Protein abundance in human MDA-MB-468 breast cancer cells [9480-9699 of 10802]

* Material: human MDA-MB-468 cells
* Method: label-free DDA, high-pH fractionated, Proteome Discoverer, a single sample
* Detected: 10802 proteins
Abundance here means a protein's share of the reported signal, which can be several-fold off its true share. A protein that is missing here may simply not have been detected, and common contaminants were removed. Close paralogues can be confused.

rank	gene	protein id	protein name	abundance (ppm)
9480	ZSWIM3	Q96MP5	Zinc finger SWIM domain-containing protein 3	0.56
9481	TTC8	Q8TAM2	Tetratricopeptide repeat protein 8	0.56
9482	LYSMD1	Q96S90	LysM and putative peptidoglycan-binding domain-containing protein 1	0.56
9483	ZNF710	Q8N1W2	Zinc finger protein 710	0.56
9484	PLIN4	Q96Q06	Perilipin-4	0.56
9485	GCH1	P30793	GTP cyclohydrolase 1	0.56
9486	ZNF813	Q6ZN06	Zinc finger protein 813	0.56
9487	SFT2D1	Q8WV19	Vesicle transport protein SFT2A	0.56
9488	ABCD4	O14678	Lysosomal cobalamin transporter ABCD4	0.56
9489	TTPA	P49638	Alpha-tocopherol transfer protein	0.55
9490	ABHD15	Q6UXT9	Protein ABHD15	0.55
9491	VMP1	Q96GC9	Vacuole membrane protein 1	0.55
9492	TGFBI	Q15582	Transforming growth factor-beta-induced protein ig-h3	0.55
9493	ZMAT4	Q9H898	Zinc finger matrin-type protein 4	0.55
9494	DCUN1D2	Q6PH85	DCN1-like protein 2	0.55
9495	ZNF20	P17024	Zinc finger protein 20	0.55
9496	HNF1B	P35680	Hepatocyte nuclear factor 1-beta	0.55
9497	ST8SIA1	Q92185	Alpha-N-acetylneuraminide alpha-2,8-sialyltransferase	0.55
9498	ZNF302	Q9NR11	Zinc finger protein 302	0.55
9499	STC2	O76061	Stanniocalcin-2	0.55
9500	EMB	Q6PCB8	Embigin	0.55
9501	G2E3	Q7L622	G2/M phase-specific E3 ubiquitin-protein ligase	0.55
9502	SGPP2	Q8IWX5	Sphingosine-1-phosphate phosphatase 2	0.55
9503	C2orf68	Q2NKX9	UPF0561 protein C2orf68	0.55
9504	HS3ST1	O14792	Heparan sulfate glucosamine 3-O-sulfotransferase 1	0.54
9505	ZNF750	Q32MQ0	Zinc finger protein 750	0.54
9506	ENTPD4	Q9Y227	Ectonucleoside triphosphate diphosphohydrolase 4	0.54
9507	ZNF654	Q8IZM8	Zinc finger protein 654	0.54
9508	UBALD2	Q8IYN6	UBA-like domain-containing protein 2	0.54
9509	PAX9	P55771	Paired box protein Pax-9	0.54
9510	FAM210B	Q96KR6	Protein FAM210B, mitochondrial	0.54
9511	CPEB2	Q7Z5Q1	Cytoplasmic polyadenylation element-binding protein 2	0.54
9512	SEC61A2	Q9H9S3	Protein transport protein Sec61 subunit alpha isoform 2	0.54
9513	ADAMTS1	Q9UHI8	A disintegrin and metalloproteinase with thrombospondin motifs 1	0.54
9514	CCDC141	Q6ZP82	Coiled-coil domain-containing protein 141	0.54
9515	NTN1	O95631	Netrin-1	0.54
9516	PAQR3	Q6TCH7	Progestin and adipoQ receptor family member 3	0.54
9517	R3HDM4	Q96D70	R3H domain-containing protein 4	0.54
9518	CEP83	Q9Y592	Centrosomal protein of 83 kDa	0.54
9519	ADGRB1	O14514	Adhesion G protein-coupled receptor B1	0.54
9520	EEF2KMT	Q96G04	Protein-lysine N-methyltransferase EEF2KMT	0.54
9521	PHF11	Q9UIL8	PHD finger protein 11	0.54
9522	TMEM147	Q9BVK8	BOS complex subunit TMEM147	0.54
9523	DYRK1B	Q9Y463	Dual specificity tyrosine-phosphorylation-regulated kinase 1B	0.54
9524	RFX3	P48380	Transcription factor RFX3	0.53
9525	CCNE1	P24864	G1/S-specific cyclin-E1	0.53
9526	TMOD2	Q9NZR1	Tropomodulin-2	0.53
9527	TLR5	O60602	Toll-like receptor 5	0.53
9528	LETM2	Q2VYF4	LETM1 domain-containing protein LETM2, mitochondrial	0.53
9529	USP30	Q70CQ3	Ubiquitin carboxyl-terminal hydrolase 30	0.53
9530	DSE	Q9UL01	Dermatan-sulfate epimerase	0.53
9531	XRCC2	O43543	DNA repair protein XRCC2	0.53
9532	NTAQ1	Q96HA8	Protein N-terminal glutamine amidohydrolase	0.53
9533	ZEB1	P37275	Zinc finger E-box-binding homeobox 1	0.53
9534	ID3	Q02535	DNA-binding protein inhibitor ID-3	0.53
9535	ZNF202	O95125	Zinc finger protein 202	0.53
9536	FAAP24	Q9BTP7	Fanconi anemia core complex-associated protein 24	0.53
9537	APOL3	O95236	Apolipoprotein L3	0.53
9538	ZNF655	Q8N720	Zinc finger protein 655	0.53
9539	FOXJ2	Q9P0K8	Forkhead box protein J2	0.53
9540	NTN4	Q9HB63	Netrin-4	0.53
9541	KCNK5	O95279	Potassium channel subfamily K member 5	0.52
9542	ZMYND19	Q96E35	Zinc finger MYND domain-containing protein 19	0.52
9543	NATD1	Q8N6N6	Protein NATD1	0.52
9544	KIAA0513	O60268	Uncharacterized protein KIAA0513	0.52
9545	B4GALNT1	Q00973	Beta-1,4 N-acetylgalactosaminyltransferase 1	0.52
9546	CASTOR2	A6NHX0	Cytosolic arginine sensor for mTORC1 subunit 2	0.52
9547	ZGRF1	Q86YA3	5'-3' DNA helicase ZGRF1	0.52
9548	NAPEPLD	Q6IQ20	N-acyl-phosphatidylethanolamine-hydrolyzing phospholipase D	0.52
9549	CRY1	Q16526	Cryptochrome-1	0.52
9550	STK40	Q8N2I9	Serine/threonine-protein kinase 40	0.52
9551	KDM7A	Q6ZMT4	Lysine-specific demethylase 7A	0.52
9552	ARHGAP45	Q92619	Rho GTPase-activating protein 45	0.52
9553	SGCB	Q16585	Beta-sarcoglycan	0.52
9554	ZRSR2	Q15696	U2 small nuclear ribonucleoprotein auxiliary factor 35 kDa subunit-related protein 2	0.51
9555	NOMO1	Q15155	BOS complex subunit NOMO1	0.51
9556	HEY1	Q9Y5J3	Hairy/enhancer-of-split related with YRPW motif protein 1	0.51
9557	TEAD2	Q15562	Transcriptional enhancer factor TEF-4	0.51
9558	ACTA1	P68133	Actin, alpha skeletal muscle	0.51
9559	ETS2	P15036	Protein C-ets-2	0.51
9560	FBXL14	Q8N1E6	F-box/LRR-repeat protein 14	0.51
9561	LMOD1	P29536	Leiomodin-1	0.51
9562	ZNF623	O75123	Zinc finger protein 623	0.51
9563	ITGA9	Q13797	Integrin alpha-9	0.51
9564	FZD1	Q9UP38	Frizzled-1	0.51
9565	CUEDC1	Q9NWM3	CUE domain-containing protein 1	0.51
9566	LIPG	Q9Y5X9	Endothelial lipase	0.5
9567	CBFA2T3	O75081	Protein CBFA2T3	0.5
9568	MT-CO1	P00395	Cytochrome c oxidase subunit 1	0.5
9569	FAM3D	Q96BQ1	Protein FAM3D	0.5
9570	TP53INP2	Q8IXH6	Tumor protein p53-inducible nuclear protein 2	0.5
9571	CRYM	Q14894	Ketimine reductase mu-crystallin	0.5
9572	ZDHHC16	Q969W1	Palmitoyltransferase ZDHHC16	0.5
9573	VWDE	Q8N2E2	von Willebrand factor D and EGF domain-containing protein	0.5
9574	CCDC34	Q96HJ3	Coiled-coil domain-containing protein 34	0.5
9575	ASAH2	Q9NR71	Neutral ceramidase	0.5
9576	CTNND2	Q9UQB3	Catenin delta-2	0.5
9577	HBP1	O60381	HMG box-containing protein 1	0.5
9578	PYGM	P11217	Glycogen phosphorylase, muscle form	0.5
9579	EPHB6	O15197	Ephrin type-B receptor 6	0.5
9580	HIPK1	Q86Z02	Homeodomain-interacting protein kinase 1	0.5
9581	LCA5	Q86VQ0	Lebercilin	0.49
9582	DBNDD1	Q9H9R9	Dysbindin domain-containing protein 1	0.49
9583	ST3GAL6	Q9Y274	Type 2 lactosamine alpha-2,3-sialyltransferase	0.49
9584	ABCA7	Q8IZY2	Phospholipid-transporting ATPase ABCA7	0.49
9585	ZNF69	Q9UC07	Zinc finger protein 69	0.49
9586	PLEKHH1	Q9ULM0	Pleckstrin homology domain-containing family H member 1	0.49
9587	FAM151A	Q8WW52	Protein FAM151A	0.49
9588	IL27RA	Q6UWB1	Interleukin-27 receptor subunit alpha	0.49
9589	PROSER3	Q2NL68	Proline and serine-rich protein 3	0.49
9590	PLCL1	Q15111	Inactive phospholipase C-like protein 1	0.49
9591	ZNF367	Q7RTV3	Zinc finger protein 367	0.49
9592	NFYB	P25208	Nuclear transcription factor Y subunit beta	0.48
9593	AHI1	Q8N157	Jouberin	0.48
9594	BTG1	P62324	Protein BTG1	0.48
9595	ERVMER34-1	Q9H9K5	Endogenous retroviral envelope protein HEMO	0.48
9596	ADPRH	P54922	ADP-ribosylhydrolase ARH1	0.48
9597	NEGR1	Q7Z3B1	Neuronal growth regulator 1	0.48
9598	MTRFR	Q9H3J6	Mitochondrial translation release factor in rescue	0.48
9599	PBX3	P40426	Pre-B-cell leukemia transcription factor 3	0.48
9600	NAGS	Q8N159	N-acetylglutamate synthase, mitochondrial	0.48
9601	SMPD3	Q9NY59	Sphingomyelin phosphodiesterase 3	0.48
9602	LIME1	Q9H400	Lck-interacting transmembrane adapter 1	0.48
9603	NEIL1	Q96FI4	Endonuclease 8-like 1	0.48
9604	AASDH	Q4L235	Beta-alanine-activating enzyme	0.48
9605	FAT4	Q6V0I7	Protocadherin Fat 4	0.47
9606	SLC16A10	Q8TF71	Monocarboxylate transporter 10	0.47
9607	LATS2	Q9NRM7	Serine/threonine-protein kinase LATS2	0.47
9608	DYNC1I1	O14576	Cytoplasmic dynein 1 intermediate chain 1	0.47
9609	IYD	Q6PHW0	Iodotyrosine deiodinase 1	0.47
9610	PIGP	P57054	Phosphatidylinositol N-acetylglucosaminyltransferase subunit P	0.47
9611	SLC28A3	Q9HAS3	Solute carrier family 28 member 3	0.47
9612	HOXB4	P17483	Homeobox protein Hox-B4	0.47
9613	NRGN	Q92686	Neurogranin	0.47
9614	ZNF14	P17017	Zinc finger protein 14	0.47
9615	ZNG1B	Q8IUF1	Zinc-regulated GTPase metalloprotein activator 1B	0.47
9616	RHOQ	P17081	Rho-related GTP-binding protein RhoQ	0.47
9617	ZNG1C	Q5JTY5	Zinc-regulated GTPase metalloprotein activator 1C	0.47
9618	PRIMPOL	Q96LW4	DNA-directed primase/polymerase protein	0.47
9619	ZNF483	Q8TF39	Zinc finger protein 483	0.47
9620	KIF5A	Q12840	Kinesin heavy chain isoform 5A	0.47
9621	IFT43	Q96FT9	Intraflagellar transport protein 43 homolog	0.46
9622	DNAAF9	Q5TEA3	Dynein axonemal assembly factor 9	0.46
9623	FBXW7	Q969H0	F-box/WD repeat-containing protein 7	0.46
9624	PNPLA3	Q9NST1	1-acylglycerol-3-phosphate O-acyltransferase PNPLA3	0.46
9625	GPAT2	Q6NUI2	Glycerol-3-phosphate acyltransferase 2, mitochondrial	0.46
9626	NDN	Q99608	Necdin	0.46
9627	ST6GALNAC4	Q9H4F1	Alpha-N-acetyl-neuraminyl-2,3-beta-galactosyl-1,3-N-acetyl-galactosaminide alpha-2,6-sialyltransferase	0.46
9628	COX10	Q12887	Protoheme IX farnesyltransferase, mitochondrial	0.46
9629	TEDC2	Q7L2K0	Tubulin epsilon and delta complex protein 2	0.46
9630	SLC39A1	Q9NY26	Zinc transporter ZIP1	0.46
9631	DMRTA2	Q96SC8	Doublesex- and mab-3-related transcription factor A2	0.46
9632	RTN1	Q16799	Reticulon-1	0.46
9633	CCSER1	Q9C0I3	Serine-rich coiled-coil domain-containing protein 1	0.46
9634	PIK3CD	O00329	Phosphatidylinositol 4,5-bisphosphate 3-kinase catalytic subunit delta isoform	0.46
9635	EEF1AKMT2	Q5JPI9	EEF1A lysine methyltransferase 2	0.46
9636	ZRANB3	Q5FWF4	DNA annealing helicase and endonuclease ZRANB3	0.46
9637	TSPAN1	O60635	Tetraspanin-1	0.45
9638	DKK3	Q9UBP4	Dickkopf-related protein 3	0.45
9639	PRR15	Q8IV56	Proline-rich protein 15	0.45
9640	AUNIP	Q9H7T9	Aurora kinase A- and ninein-interacting protein	0.45
9641	PRKCH	P24723	Protein kinase C eta type	0.45
9642	MISP3	Q96FF7	Uncharacterized protein MISP3	0.45
9643	ROR2	Q01974	Tyrosine-protein kinase transmembrane receptor ROR2	0.45
9644	TMEM106C	Q9BVX2	Transmembrane protein 106C	0.45
9645	NEFH	P12036	Neurofilament heavy polypeptide	0.45
9646	FYN	P06241	Tyrosine-protein kinase Fyn	0.45
9647	CTSE	P14091	Cathepsin E	0.45
9648	PDE7A	Q13946	High affinity 3',5'-cyclic-AMP phosphodiesterase 7A	0.45
9649	ARNT2	Q9HBZ2	Aryl hydrocarbon receptor nuclear translocator 2	0.45
9650	RMND5B	Q96G75	E3 ubiquitin-protein transferase RMND5B	0.45
9651	CILP2	Q8IUL8	Cartilage intermediate layer protein 2	0.44
9652	ZNF589	Q86UQ0	Zinc finger protein 589	0.44
9653	OLFM2	O95897	Noelin-2	0.44
9654	THRB	P10828	Thyroid hormone receptor beta	0.44
9655	MTCL3	Q5TF21	Microtubule cross-linking factor 3	0.44
9656	ESAM	Q96AP7	Endothelial cell-selective adhesion molecule	0.44
9657	DNM3	Q9UQ16	Dynamin-3	0.44
9658	NOX1	Q9Y5S8	NADPH oxidase 1	0.44
9659	MTHFD2L	Q9H903	Bifunctional methylenetetrahydrofolate dehydrogenase/cyclohydrolase 2, mitochondrial	0.44
9660	TESMIN	Q9Y4I5	Tesmin	0.44
9661	TMEM50B	P56557	Transmembrane protein 50B	0.44
9662	PLEKHD1	A6NEE1	Pleckstrin homology domain-containing family D member 1	0.44
9663	CD33	P20138	Myeloid cell surface antigen CD33	0.44
9664	FAM234B	A2RU67	Protein FAM234B	0.44
9665	CNKSR3	Q6P9H4	Connector enhancer of kinase suppressor of ras 3	0.44
9666	TBX20	Q9UMR3	T-box transcription factor TBX20	0.44
9667	MTSS2	Q765P7	Protein MTSS 2	0.44
9668	RAI2	Q9Y5P3	Retinoic acid-induced protein 2	0.44
9669	APOL6	Q9BWW8	Apolipoprotein L6	0.44
9670	LTBP4	Q8N2S1	Latent-transforming growth factor beta-binding protein 4	0.44
9671	SLC6A8	P48029	Sodium- and chloride-dependent creatine transporter 1	0.43
9672	TXLNB	Q8N3L3	Beta-taxilin	0.43
9673	BRWD3	Q6RI45	Bromodomain and WD repeat-containing protein 3	0.43
9674	ZNF792	Q3KQV3	Zinc finger protein 792	0.43
9675	GLB1L2	Q8IW92	Beta-galactosidase-1-like protein 2	0.43
9676	AKAP5	P24588	A-kinase anchor protein 5	0.43
9677	DTD2	Q96FN9	D-aminoacyl-tRNA deacylase 2	0.43
9678	HHIP	Q96QV1	Hedgehog-interacting protein	0.43
9679	PARP3	Q9Y6F1	Protein mono-ADP-ribosyltransferase PARP3	0.43
9680	COPZ2	Q9P299	Coatomer subunit zeta-2	0.43
9681	ZNF606	Q8WXB4	Zinc finger protein 606	0.43
9682	BHLHE41	Q9C0J9	Class E basic helix-loop-helix protein 41	0.43
9683	SNCG	O76070	Gamma-synuclein	0.43
9684	RASSF9	O75901	Ras association domain-containing protein 9	0.43
9685	GPR161	Q8N6U8	G-protein coupled receptor 161	0.43
9686	VANGL2	Q9ULK5	Vang-like protein 2	0.42
9687	SULT1C4	O75897	Sulfotransferase 1C4	0.42
9688	XK	P51811	Endoplasmic reticulum membrane adapter protein XK	0.42
9689	UGT2B7	P16662	UDP-glucuronosyltransferase 2B7	0.42
9690	TRIM8	Q9BZR9	E3 ubiquitin-protein ligase TRIM8	0.42
9691	NOMO2	Q5JPE7	BOS complex subunit NOMO2	0.42
9692	NTS	P30990	Neurotensin/neuromedin N	0.42
9693	HSP90AB3P	Q58FF7	Putative heat shock protein HSP 90-beta-3	0.42
9694	RNF19B	Q6ZMZ0	E3 ubiquitin-protein ligase RNF19B	0.42
9695	LRATD1	Q96KN4	Protein LRATD1	0.42
9696	STEAP1	Q9UHE8	STEAP1 protein	0.42
9697	FABP6	P51161	Gastrotropin	0.42
9698	RAD51B	O15315	DNA repair protein RAD51 homolog 2	0.42
9699	RIPK3	Q9Y572	Receptor-interacting serine/threonine-protein kinase 3	0.42